Plasma extracellular vesicle proteins one day after versus before partial hepatectomy in human liver cancer patients with liver failure

Extracellular vesicles were pelleted by ultracentrifugation from the plasma of patients with hepatocellular carcinoma who developed liver failure after partial liver resection. Samples taken one day after surgery are compared with those taken before it. Surgical trauma sets off an interleukin-6-driven acute-phase response, in which hepatocytes raise their output of certain plasma proteins.

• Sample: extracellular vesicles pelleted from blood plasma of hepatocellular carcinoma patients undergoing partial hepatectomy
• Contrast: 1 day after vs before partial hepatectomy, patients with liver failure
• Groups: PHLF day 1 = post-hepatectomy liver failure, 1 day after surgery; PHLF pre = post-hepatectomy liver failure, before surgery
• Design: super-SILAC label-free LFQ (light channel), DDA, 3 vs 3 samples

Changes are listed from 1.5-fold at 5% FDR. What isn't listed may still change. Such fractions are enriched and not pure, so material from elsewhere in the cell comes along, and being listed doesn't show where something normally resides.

Of 936 proteins compared, 1 was higher and none lower in “PHLF day 1” than in “PHLF pre”.

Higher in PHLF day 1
C-reactive protein (CRP) [P02741]: 53-fold, 3/3 agree.

C-reactive protein is the classic acute-phase protein made by hepatocytes, and its rise after major surgery is expected. It likely enters the vesicle pellet as a co-sedimenting plasma protein rather than as vesicle cargo.